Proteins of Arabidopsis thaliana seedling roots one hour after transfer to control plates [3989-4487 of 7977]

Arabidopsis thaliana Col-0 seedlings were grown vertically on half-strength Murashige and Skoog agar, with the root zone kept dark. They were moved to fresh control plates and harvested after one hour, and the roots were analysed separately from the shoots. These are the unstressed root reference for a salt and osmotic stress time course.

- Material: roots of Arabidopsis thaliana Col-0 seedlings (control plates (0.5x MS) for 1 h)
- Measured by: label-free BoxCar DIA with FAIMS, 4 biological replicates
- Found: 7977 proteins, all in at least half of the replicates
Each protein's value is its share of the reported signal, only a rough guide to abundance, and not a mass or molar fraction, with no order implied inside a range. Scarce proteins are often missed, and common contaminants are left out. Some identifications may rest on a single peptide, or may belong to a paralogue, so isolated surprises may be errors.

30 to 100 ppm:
Gene or accession	Description
ABCI6	ABC transporter I family member 6, chloroplastic
ABCI7	Protein ABCI7, chloroplastic
ACBP3	Acyl-CoA-binding domain-containing protein 3
AGD4	ADP-ribosylation factor GTPase-activating protein AGD4
AIR3	Subtilisin-like protease SBT5.3
AKR2A	Ankyrin repeat domain-containing protein 2A
APF1	Aspartyl protease family protein 1
APR3	5'-adenylylsulfate reductase 3, chloroplastic
ARID6	AT-rich interactive domain-containing protein 6
At1g14620	decoy
AT1G15860	defective in cullin neddylation protein (DUF298)
At1g16210	coiled-coil protein
At1g48200	At1g48200
AT1G72880	Survival protein SurE-like phosphatase/nucleotidase
At2g16790	Gluconokinase
At2g43590	Endochitinase At2g43590
At3g05280	Integral membrane Yip1 family protein
AT3G07090	PPPDE putative thiol peptidase family protein
At3g08910	DNAJ heat shock family protein
At3g09490	Tetratricopeptide repeat (TPR)-like superfamily protein
At3g18230	Octicosapeptide/Phox/Bem1p family protein
AT3G47000	Glycosyl hydrolase family protein
AT3G62110	Pectin lyase-like superfamily protein
At4g28450	WD repeat and SOF domain-containing protein 1
At4g36440	G-protein coupled receptor
AT4G40050	signal transducer%2C putative (DUF3550/UPF0682)
At5g02740	Ribosomal protein S24e family protein
AT5G11640	Thioredoxin superfamily protein
AT5G17910.1	cardiomyopathy-associated protein
At5g18400	Anamorsin homolog
AT5G39970	catalytics
AT5G40510.1	Sucrase/ferredoxin-like family protein
AT5G42220	Ubiquitin-like superfamily protein
At5g49980	Transport inhibitor response 1-like protein
At5g53330	Ubiquitin-associated/translation elongation factor EF1B protein
At5g64160	plant/protein
CCaP2	Cytosolic calcium-binding protein 2
CDC27B	Cell division cycle protein 27 homolog B
ChiC	Class V chitinase
COAD	Phosphopantetheine adenylyltransferase
CpNIFS3	Probable L-cysteine desulfhydrase, chloroplastic
CSP41B	Chloroplast stem-loop binding protein of 41 kDa b, chloroplastic
CYP705A1	Cytochrome P450 705A1
CYP71B23	Cytochrome P450 71B23
EDS1	Protein EDS1
FKFBP	6-phosphofructo-2-kinase/fructose-2,6-bisphosphatase
FKGP	Bifunctional fucokinase/GDP-fucose pyrophosphorylase
GAUT10	Probable galacturonosyltransferase 10
GNL1	ARF guanine-nucleotide exchange factor GNL1
HST1	Protein HASTY 1
KIN13B	Kinesin-like protein KIN-13B
LAX3	Auxin transporter-like protein 3
LRX6	Leucine-rich repeat extensin-like protein 6
MED16	Mediator of RNA polymerase II transcription subunit 16
ML5	Protein MEI2-like 5
MRS2-1/MRS2-10	Magnesium transporter MRS2-1
NCER1	Neutral ceramidase 1
NLE1	Notchless protein homolog
NRPA2	DNA-directed RNA polymerase I subunit 2
OVA7	Serine--tRNA ligase, chloroplastic/mitochondrial
PCMP-H3	Pentatricopeptide repeat-containing protein At4g14820
PDF1B	Peptide deformylase 1B, chloroplastic/mitochondrial
PLC1	Phosphoinositide phospholipase C 1
PSBS	Photosystem II 22 kDa protein, chloroplastic
PUR2	Phosphoribosylamine--glycine ligase, chloroplastic
RAN2	GTP-binding nuclear protein Ran-2
RD19C	Probable cysteine protease RD19C
RID2	18S rRNA (guanine-N(7))-methyltransferase RID2
RPL5B	Large ribosomal subunit protein uL18y
RPS26A	Small ribosomal subunit protein eS26y
RRP44A	Exosome complex exonuclease RRP44 homolog A
SCPL45	Serine carboxypeptidase-like 45
SMU2	Suppressor of mec-8 and unc-52 protein homolog 2
TBP2	TATA-box-binding protein 2
TIC55	Protein TIC 55, chloroplastic
TMK3	Receptor-like kinase TMK3
TMN8	Transmembrane 9 superfamily member 8
TOM3	Tobamovirus multiplication protein 3
UGT71C3	UDP-glycosyltransferase 71C3
UGT76C2	UDP-glycosyltransferase 76C2
XTH23	Probable xyloglucan endotransglucosylase/hydrolase protein 23

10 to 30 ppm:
Id	Name
4CL1	4-coumarate--CoA ligase 1
AAK6	Adenylate kinase isoenzyme 6 homolog
AATP2	ADP,ATP carrier protein 2, chloroplastic
ABCB1	ABC transporter B family member 1
ABCF3	ABC transporter F family member 3
ACS	Acetyl-coenzyme A synthetase, chloroplastic/glyoxysomal
ACS12	Probable aminotransferase ACS12
ACX1.2	Putative peroxisomal acyl-coenzyme A oxidase 1.2
ADT6	Arogenate dehydratase/prephenate dehydratase 6, chloroplastic
AGD12	ADP-ribosylation factor GTPase-activating protein AGD12
AGP30	Non-classical arabinogalactan protein 30
AHA3	ATPase 3, plasma membrane-type
AL2	PHD finger protein ALFIN-LIKE 2
ALA2	Phospholipid-transporting ATPase 2
ALDH3F1	Aldehyde dehydrogenase family 3 member F1
ALKBH10B	RNA demethylase ALKBH10B
AMSH3	AMSH-like ubiquitin thioesterase 3
APD2	E3 ubiquitin-protein ligase APD2
APG	GDSL esterase/lipase APG
APK1	Adenylyl-sulfate kinase 1, chloroplastic
APY3	Probable apyrase 3
ARL8C	ADP-ribosylation factor-like protein 8c
AT1G02020	nitroreductase family protein
AT1G03210	Phenazine biosynthesis PhzC/PhzF protein
At1g03680	Thioredoxin M1, chloroplastic
At1g04420	NAD(P)-linked oxidoreductase superfamily protein
At1g05910	ATPase family AAA domain-containing protein At1g05910
At1g06050	ENHANCED DISEASE RESISTANCE-like protein (DUF1336)
AT1G07170.1	PHF5-like protein
At1g07310	Calcium-dependent lipid-binding (CaLB domain) family protein
At1g11090	alpha/beta-Hydrolases superfamily protein
At1g13190	RNA-binding (RRM/RBD/RNP motifs) family protein
At1g13520	(thale cress) hypothetical protein
AT1G15820.1	light harvesting complex photosystem II subunit 6
At1g16700	NADH dehydrogenase [ubiquinone] iron-sulfur protein 8-B, mitochondrial
At1g16870	mitochondrial 28S ribosomal protein S29-like protein
At1g20370	Pseudouridine synthase family protein
AT1G23180	ARM repeat superfamily protein
At1g26740	Ribosomal L32p protein family
At1g30540	Actin-like ATPase superfamily protein
AT1G30890	Integral membrane HRF1 family protein
At1g33780	electron transporter%2C putative (DUF179)
At1g47271	Cystathionine beta-synthase (CBS) family protein
At1g48230	Probable sugar phosphate/phosphate translocator At1g48230
AT1G49400.1	Nucleic acid-binding%2C OB-fold-like protein
AT1G50560.1	cytochrome P450%2C family 705%2C subfamily A%2C polypeptide 25
At1g51730	Ubiquitin-conjugating enzyme family protein
At1g52740	Probable histone H2A variant 3
AT1G54770	Fcf2 pre-rRNA processing protein
At1g55890	Small ribosomal subunit protein mS78 (rPPR3a)
AT1G59710	actin cross-linking protein (DUF569)
At1g60730	Probable aldo-keto reductase 5
At1g63010	SPX domain-containing membrane protein At1g63010
At1g64950	cytochrome P450%2C family 89%2C subfamily A%2C polypeptide 5
At1g68300	Adenine nucleotide alpha hydrolases-like superfamily protein
At1g68440	transmembrane protein
At1g71850	Ubiquitin carboxyl-terminal hydrolase family protein
At1g72090	Methylthiotransferase
At1g72230	Cupredoxin superfamily protein
AT1G78650.1	DNA-directed DNA polymerase
At2g02160	Zinc finger CCCH domain-containing protein 17
At2g02400	NAD(P)-binding Rossmann-fold superfamily protein
AT2G11000	MAK10 homologue
At2g15240	UNC-50 family protein
At2g18400	ribosomal protein L6 family protein
At2g20050/At2g20040	Protein phosphatase 2C and cyclic nucleotide-binding/kinase domain-containing protein
At2g20930	SNARE-like superfamily protein
At2g22425	Signal peptidase complex subunit 1
At2g27000	cytochrome P450%2C family 705%2C subfamily A%2C polypeptide 8
At2g34357	ARM repeat superfamily protein
AT2G36360	Galactose oxidase/kelch repeat superfamily protein
At2g38810/H2AV	Probable histone H2A variant 2
At2g39750	Probable methyltransferase PMT11
At2g40430	Ribosome biogenesis protein NOP53
At2g40730	kinase family with ARM repeat domain-containing protein
At2g40780	Nucleic acid-binding%2C OB-fold-like protein
AT2G42250.1	cytochrome P450%2C family 712%2C subfamily A%2C polypeptide 1
At2g44770	ELMO/CED-12 family protein
At2g46260	BTB/POZ domain-containing protein At2g46260
At3g03305	Putative metallophosphoesterase At3g03305
AT3G04350	vacuolar sorting-associated protein (DUF946)
AT3G05090.1	Transducin/WD40 repeat-like superfamily protein
At3g06530	Uncharacterized protein At3g06530
At3g08610	NADH dehydrogenase [ubiquinone] 1 alpha subcomplex subunit 1
AT3G09690.1	alpha/beta-Hydrolases superfamily protein
At3g09890	Ankyrin repeat family protein
AT3G09980.1	ankyrin repeat 30A-like protein (DUF662)
AT3G11930	Adenine nucleotide alpha hydrolases-like superfamily protein
At3g12030	transmembrane/coiled-coil protein (Protein of unknown function DUF106%2C transmembrane)
AT3G13200.1	Cwf15 / Cwc15 cell cycle control family protein
At3g13940	DNA binding / DNA-directed RNA polymerase
AT3G15180	ARM repeat superfamily protein
AT3G19010	2-oxoglutarate (2OG) and Fe(II)-dependent oxygenase superfamily protein
At3g19340	aminopeptidase (DUF3754)
At3g19508	LYR motif-containing protein At3g19508
At3g19740	P-loop containing nucleoside triphosphate hydrolases superfamily protein
AT3G26380	Melibiase family protein
At3g27200	Cupredoxin superfamily protein
AT3G27570	Sucrase/ferredoxin-like family protein
At3g28510	AAA-ATPase At3g28510
AT3G46430.1	ATP synthase
AT3G47630	translocator assembly/maintenance protein
AT3G49420	Got1/Sft2-like vescicle transport protein family
At3g50050	Eukaryotic aspartyl protease family protein
At3g50400	GDSL esterase/lipase At3g50400
AT3G51610.1	ATP-dependent helicase/deoxyribonuclease subunit B
At3g51660	Tautomerase/MIF superfamily protein
AT3G54440	glycoside hydrolase family 2 protein
AT3G54760	dentin sialophosphoprotein-like protein
AT3G55290	NAD(P)-binding Rossmann-fold superfamily protein
AT3G56430.1	import inner membrane translocase subunit
AT3G60260	ELMO/CED-12 family protein
AT3G61480	Quinoprotein amine dehydrogenase%2C beta chain-like%3B RIC1-like guanyl-nucleotide exchange factor
At3g62560	Ras-related small GTP-binding family protein
AT4G02120.1	CTP synthase family protein
At4g02530	Thylakoid lumenal 16.5 kDa protein, chloroplastic
At4g11790	Pleckstrin homology (PH) domain superfamily protein
AT4G12790	P-loop containing nucleoside triphosphate hydrolases superfamily protein
AT4G16765	2-oxoglutarate (2OG) and Fe(II)-dependent oxygenase superfamily protein
At4g16770	2-oxoglutarate (2OG) and Fe(II)-dependent oxygenase superfamily protein
At4g18465	Probable pre-mRNA-splicing factor ATP-dependent RNA helicase DEAH9
AT4G22010.1	SKU5 similar 4
At4g22610	Bifunctional inhibitor/lipid-transfer protein/seed storage 2S albumin superfamily protein
At4g26620	Sucrase/ferredoxin-like family protein
At4g27580	phosphatidylinositol transfer SFH5-like protein
AT4G29520.1	nucleophosmin
At4g29870	Oligosaccharyltransferase complex/magnesium transporter family protein
At4g32050	neurochondrin family protein
At4g32130	ER membrane protein complex subunit 7 homolog
At4g32605	Mitochondrial glycoprotein family protein
At4g34215	Probable carbohydrate esterase At4g34215
At4g35120	Putative F-box/kelch-repeat protein At4g35120
At4g36680	Small ribosomal subunit protein mL103 (rPPR7)
AT4G37550	Acetamidase/Formamidase family protein
At4g38890	tRNA-dihydrouridine(47) synthase [NAD(P)(+)]-like
At5g01750	Protein LURP-one-related 15
At5g07860	HXXXD-type acyl-transferase family protein
AT5G08540.1	ribosomal RNA small subunit methyltransferase J
AT5G09620	Octicosapeptide/Phox/Bem1p family protein
AT5G10710	centromere protein O
AT5G11600	Uncharacterized protein At5g11600
At5g11680	classical AGP protein
AT5G11910	alpha/beta-Hydrolases superfamily protein
AT5G14910	Heavy metal transport/detoxification superfamily protein
At5g15910	NAD(P)-binding Rossmann-fold superfamily protein
AT5G16260.1	RNA binding (RRM/RBD/RNP motifs) family protein
At5g18490	vacuolar sorting-associated protein (DUF946)
At5g23575	Transmembrane CLPTM1 family protein
At5g24010	Probable receptor-like protein kinase At5g24010
At5g25070	neurofilament light protein
At5g25940	early nodulin-like protein
AT5G27970	ARM repeat superfamily protein
AT5G30490	craniofacial development-like protein
At5g42765	plasma membrane fusion protein
AT5G42830.1	HXXXD-type acyl-transferase family protein
At5g43520	Cysteine/Histidine-rich C1 domain family protein
At5g45170	Haloacid dehalogenase-like hydrolase (HAD) superfamily protein
At5g45490	Probable disease resistance protein At5g45490
At5g46530	AWPM-19-like family protein
AT5G50530.1	CBS / octicosapeptide/Phox/Bemp1 (PB1) domains-containing protein
AT5G50680	SUMO-activating enzyme 1B
At5g56900	Zinc finger CCCH domain-containing protein 64
At5g59530	1-aminocyclopropane-1-carboxylate oxidase homolog 11
AT5G59730	exocyst subunit exo70 family protein H7
At5g65240	Probable LRR receptor-like serine/threonine-protein kinase At5g65240
At5g65490	Protein ecdysoneless homolog
At5g65950	trafficking protein particle complex subunit-like protein
At5g65960	GTP binding protein
At5g67130	PI-PLC X domain-containing protein At5g67130
ATHX	Thioredoxin X, chloroplastic
AVT1C	Amino acid transporter AVT1C
BETAC-AD	Beta-adaptin-like protein C
BGAL3	Beta-galactosidase 3
BGLU19	Beta-glucosidase 19
BSL3	Serine/threonine-protein phosphatase BSL3
CASP1	Casparian strip membrane protein 1
CB5LP	Cytochrome B5-like protein
CBSX1	CBS domain-containing protein CBSX1, chloroplastic
CDC25	Dual specificity phosphatase Cdc25
CEL3	Endoglucanase 9
CEP2	KDEL-tailed cysteine endopeptidase CEP2
CESA2	Cellulose synthase A catalytic subunit 2 [UDP-forming]
CHR4	Protein CHROMATIN REMODELING 4
CIA1	Protein CIA1
CID11	Polyadenylate-binding protein-interacting protein 11
CLPR4	ATP-dependent Clp protease proteolytic subunit-related protein 4, chloroplastic
CM3	Chorismate mutase 3, chloroplastic
CML49	Probable calcium-binding protein CML49
COB	Protein COBRA
COBL2	COBRA-like protein 2
COG7	Conserved oligomeric Golgi complex subunit 7
COV1/LCV1	Protein CONTINUOUS VASCULAR RING 1
CP1	Calcium-binding protein CP1
CPA	N-carbamoylputrescine amidase
CPK5	Calcium-dependent protein kinase 5
CPL2	RNA polymerase II C-terminal domain phosphatase-like 2
CPN10-2	10 kDa chaperonin 2, chloroplastic
CRK25	Cysteine-rich receptor-like protein kinase 25
CRK3	CDPK-related kinase 3
CRK5	CDPK-related kinase 5
CSU1	E3 ubiquitin-protein ligase CSU1
CTN	Splicing factor Cactin
CURT1A	Protein CURVATURE THYLAKOID 1A, chloroplastic
CYP705A22	Cytochrome P450 705A22
CYP707A4	Abscisic acid 8'-hydroxylase 4
CYP710A2	Cytochrome P450 710A2
CYP82C4	Xanthotoxin 5-hydroxylase CYP82C4
DIR16/DIR18	Dirigent protein 16
DRT112	Plastocyanin major isoform, chloroplastic
EAAC	Probable envelope ADP,ATP carrier protein, chloroplastic
ECH	Golgi apparatus membrane protein-like protein ECHIDNA
ECT3	YTH domain-containing protein ECT3
EIF6-2	Eukaryotic translation initiation factor 6-2
EIN2	Ethylene-insensitive protein 2
EIN4	Protein EIN4
ELP1	Elongator complex protein 1
EMB2761	Threonine--tRNA ligase, chloroplastic/mitochondrial 2
ENDO5	Endonuclease 5
EXO70B1	Exocyst complex component EXO70B1
F6'H1	Feruloyl CoA ortho-hydroxylase 1
FACE1	CAAX prenyl protease 1 homolog
FAD6	Omega-6 fatty acid desaturase, chloroplastic
FAHD2	Oxaloacetate tautomerase FAHD2, mitochondrial
FAX1	Protein FATTY ACID EXPORT 1, chloroplastic
FAX3	Protein FATTY ACID EXPORT 3, chloroplastic
FBA2	Fructose-bisphosphate aldolase 2, chloroplastic
FKBP17-2	Peptidyl-prolyl cis-trans isomerase FKBP17-2, chloroplastic
FKBP65	Peptidyl-prolyl cis-trans isomerase FKBP65
FLA17	Fasciclin-like arabinogalactan protein 17
FLS1	Flavonol synthase/flavanone 3-hydroxylase
FOLD1	Bifunctional protein FolD 1, mitochondrial
FPP6	Filament-like plant protein 6
FREE1	Protein FREE1
FTSH3	ATP-dependent zinc metalloprotease FTSH 3, mitochondrial
FTSH4	ATP-dependent zinc metalloprotease FTSH 4, mitochondrial
FTSZ2-2	Cell division protein FtsZ homolog 2-2, chloroplastic
FUT4	Probable fucosyltransferase 4
FYPP3	Phytochrome-associated serine/threonine-protein phosphatase 3
GAE1	UDP-glucuronate 4-epimerase 1
GC1	Golgin candidate 1
GDPD2	Glycerophosphodiester phosphodiesterase GDPD2
GPAT5	Glycerol-3-phosphate acyltransferase 5
gpmA2	2,3-bisphosphoglycerate-dependent phosphoglycerate mutase 2
GRXC2	Glutaredoxin-C2
GRXS12	Monothiol glutaredoxin-S12, chloroplastic
GSTF7	Glutathione S-transferase F7
GT14	Probable xyloglucan galactosyltransferase GT14
HAL3A	Phosphopantothenoylcysteine decarboxylase
HCF136	Photosystem II stability/assembly factor HCF136, chloroplastic
HCF244	Protein HIGH CHLOROPHYLL FLUORESCENCE PHENOTYPE 244, chloroplastic
HPR	Glycerate dehydrogenase HPR, peroxisomal
HSP70-15	Heat shock 70 kDa protein 15
ICU11	2-oxoglutarate and iron-dependent oxygenase domain-containing protein ICU11
IRX10L	Probable beta-1,4-xylosyltransferase IRX10L
IYO	Transcriptional elongation regulator MINIYO
JAL32	Jacalin-related lectin 32
KCS1	3-ketoacyl-CoA synthase 1
KIN13A	Kinesin-like protein KIN-13A
KIN7C	Kinesin-like protein KIN-7C, mitochondrial
KOC1	Protein KINASE OF THE OUTER CHLOROPLAST MEMBRANE 1
LCMT1	Leucine carboxyl methyltransferase 1 homolog
LHCA3	Photosystem I chlorophyll a/b-binding protein 3-1, chloroplastic
LHCB3	Chlorophyll a-b binding protein 3, chloroplastic
LRX1	Leucine-rich repeat extensin-like protein 1
LRX3	Leucine-rich repeat extensin-like protein 3
LSM6B	Sm-like protein LSM36B
LTPG22	Non-specific lipid transfer protein GPI-anchored 22
MAP2B	Methionine aminopeptidase 2B
MBF1A	Multiprotein-bridging factor 1a
MCM4	DNA replication licensing factor MCM4
MCTP6	Multiple C2 domain and transmembrane region protein 6
MO1	Monooxygenase 1
MORF3	Multiple organellar RNA editing factor 3, mitochondrial
MSI2	WD-40 repeat-containing protein MSI2
MSL10	Mechanosensitive ion channel protein 10
MSSP2	Monosaccharide-sensing protein 2
MTA	N(6)-adenosine-methyltransferase MT-A70-like
NAA10	N-terminal acetyltransferase A complex catalytic subunit NAA10
NAC016/NAC017	NAC domain-containing protein 16
NDA2	Internal alternative NAD(P)H-ubiquinone oxidoreductase A2, mitochondrial
NDT2	Nicotinamide adenine dinucleotide transporter 2, mitochondrial
NFD3	Small ribosomal subunit protein uS11m
NIA2	Nitrate reductase [NADH] 2
NIC3	Nicotinamidase 3
NIH	DExH-box ATP-dependent RNA helicase DExH2
NOC3	Nucleolar complex-associated protein 3
NOI4	Protein NOI4
NRPB11	DNA-directed RNA polymerases II, IV and V subunit 11
NSP3	Thiohydroximate-O-sulfate sulfur/sulfate-lyase (nitrile-forming) NSP3
NUDT16	Nudix hydrolase 16, mitochondrial
NUP1	Nuclear pore complex protein NUP1
NUP133	Nuclear pore complex protein NUP133
NUP58	Nuclear pore complex protein NUP58
OFUT15	O-fucosyltransferase 15
OFUT30	O-fucosyltransferase 30
ORP3C	Oxysterol-binding protein-related protein 3C
OXA1	Mitochondrial inner membrane protein OXA1
P2	NADP-dependent alkenal double bond reductase P2
PAP1	Probable plastid-lipid-associated protein 1, chloroplastic
PAP3	Probable plastid-lipid-associated protein 3, chloroplastic
PAP8	Purple acid phosphatase 8
PAT24	Protein S-acyltransferase 24
PBC2	Proteasome subunit beta type-3-B
PBE2	Proteasome subunit beta type-5-B
PCMP-H53	Pentatricopeptide repeat-containing protein At4g33170
PCMP-H66	Pentatricopeptide repeat-containing protein At2g15690, mitochondrial
PEL2	Protein PELOTA 2
PER71	Peroxidase 71
PER73	Peroxidase 73
PES1	Phytyl ester synthase 1, chloroplastic
PEX14	Peroxisomal membrane protein PEX14
PHT4;4	Ascorbate transporter, chloroplastic
PME1	Pectinesterase 1
PME25	Probable pectinesterase/pectinesterase inhibitor 25
PME44	Probable pectinesterase/pectinesterase inhibitor 44
POB1	BTB/POZ domain-containing protein POB1
PP2A4	Serine/threonine-protein phosphatase PP2A-4 catalytic subunit
PP2A8	Protein PHLOEM PROTEIN 2-LIKE A8
PPA2	Soluble inorganic pyrophosphatase 2
PPRD2	Polyprenal reductase 2
PSAN	Photosystem I reaction center subunit N, chloroplastic
psbE	Cytochrome b559 subunit alpha
PTB	Polypyrimidine tract-binding protein homolog 1
PVA21	Vesicle-associated protein 2-1
PYL4	Abscisic acid receptor PYL4
QSOX1	Sulfhydryl oxidase 1
RABE1A	Ras-related protein RABE1a
RAD52-1	DNA repair RAD52-like protein 1, mitochondrial
RBCS-1B	Ribulose bisphosphate carboxylase small subunit 1B, chloroplastic
RBL15	Rhomboid-like protein 15
RDM16	Protein RDM16
RFC2	Replication factor C subunit 2
RFC3	Replication factor C subunit 3
RFS2	Probable galactinol--sucrose galactosyltransferase 2
RH10	DEAD-box ATP-dependent RNA helicase 10
RH16	DEAD-box ATP-dependent RNA helicase 16
RH21	DEAD-box ATP-dependent RNA helicase 21
RH22	DEAD-box ATP-dependent RNA helicase 22
RH32	DEAD-box ATP-dependent RNA helicase 32
RH42	DEAD-box ATP-dependent RNA helicase 42
RIN4	RPM1-interacting protein 4
RLF	Cytochrome b5 domain-containing protein RLF
RNJ	Ribonuclease J
RNU1	U1 small nuclear ribonucleoprotein 70 kDa
RPA2A	Replication protein A 32 kDa subunit A
RPL36AA	Large ribosomal subunit protein eL42z/eL42y
RPL3B	Large ribosomal subunit protein uL3m
RPL4	Large ribosomal subunit protein uL4c
RPL9	Large ribosomal subunit protein bL9c
RPN9A	26S proteasome non-ATPase regulatory subunit 13 homolog A
rpoB	DNA-directed RNA polymerase subunit beta
RPS17D	Small ribosomal subunit protein eS17w
rps18	Small ribosomal subunit protein bS18c
rps7-A	Small ribosomal subunit protein uS7cz/uS7cy
RPT6B	26S proteasome regulatory subunit 8 homolog B
RST1	Protein RST1
SBT1.7	Subtilisin-like protease SBT1.7
SCD1	DENN domain and WD repeat-containing protein SCD1
SCE1	SUMO-conjugating enzyme SCE1
SCPL40	Serine carboxypeptidase-like 40
SCPL51	Serine carboxypeptidase-like 51
SEC23E	Protein transport protein SEC23 E
SH3P1	SH3 domain-containing protein 1
SPPA	Serine protease SPPA, chloroplastic
SRK2B	Serine/threonine-protein kinase SRK2B
SSL1	Protein STRICTOSIDINE SYNTHASE-LIKE 1
SSL10	Protein STRICTOSIDINE SYNTHASE-LIKE 10
SSL7	Protein STRICTOSIDINE SYNTHASE-LIKE 7
SSRP1	FACT complex subunit SSRP1
STR2	Thiosulfate/3-mercaptopyruvate sulfurtransferase 2
SUN1	SUN domain-containing protein 1
SWO1	Protein SWOLLEN 1
TAF6	Transcription initiation factor TFIID subunit 6
TFCD	Tubulin-folding cofactor D
TGA6	Transcription factor TGA6
TGA9	Transcription factor TGA9
TGD1	Protein TRIGALACTOSYLDIACYLGLYCEROL 1, chloroplastic
TH1	Thiamine biosynthetic bifunctional enzyme TH1, chloroplastic
THO2	THO complex subunit 2
THY-1	Bifunctional dihydrofolate reductase-thymidylate synthase 1
TIC40	Protein TIC 40, chloroplastic
TIM10	Mitochondrial import inner membrane translocase subunit TIM10
TL29	Thylakoid lumenal 29 kDa protein, chloroplastic
TOC132	Translocase of chloroplast 132, chloroplastic
TOPP3	Serine/threonine-protein phosphatase PP1 isozyme 3
TOPP4	Serine/threonine-protein phosphatase PP1 isozyme 4
TOR	Serine/threonine-protein kinase TOR
TPS6	Alpha,alpha-trehalose-phosphate synthase [UDP-forming] 6
TRX2	Thioredoxin H2
TRZ3	tRNase Z TRZ3, mitochondrial
TTG1	Protein TRANSPARENT TESTA GLABRA 1
TTM3	Triphosphate tunnel metalloenzyme 3
TUBB4	Tubulin beta-4 chain
U1A	U1 small nuclear ribonucleoprotein A
U2B''	U2 small nuclear ribonucleoprotein B''
UBA2B	UBP1-associated protein 2B
UBC35	Ubiquitin-conjugating enzyme E2 35
UCR1-1/UCR1-2	Cytochrome b-c1 complex subunit Rieske-1, mitochondrial
UGLYAH	(S)-ureidoglycine aminohydrolase
UGT74E2	UDP-glycosyltransferase 74E2
UGT74F2	UDP-glycosyltransferase 74F2
UGT79B2	UDP-glycosyltransferase 79B2
UGT84A4	UDP-glycosyltransferase 84A4
UGT89A2	UDP-glycosyltransferase 89A2
UGT89B1	Flavonol 3-O-glucosyltransferase UGT89B1
UGT90A1	UDP-glycosyltransferase 90A1
UNE12	Transcription factor UNE12
URE	Urease
URH1	Uridine nucleosidase 1
UVR8	Ultraviolet-B receptor UVR8
VAD1	Protein VASCULAR ASSOCIATED DEATH 1, chloroplastic
VPS35C	Vacuolar protein sorting-associated protein 35C
VSR6	Vacuolar-sorting receptor 6
VTL5	Vacuolar iron transporter homolog 2.1
WPP1	WPP domain-containing protein 1
XBAT35	Putative E3 ubiquitin-protein ligase XBAT35
XRN3	5'-3' exoribonuclease 3
XTH31	Xyloglucan endotransglucosylase/hydrolase protein 31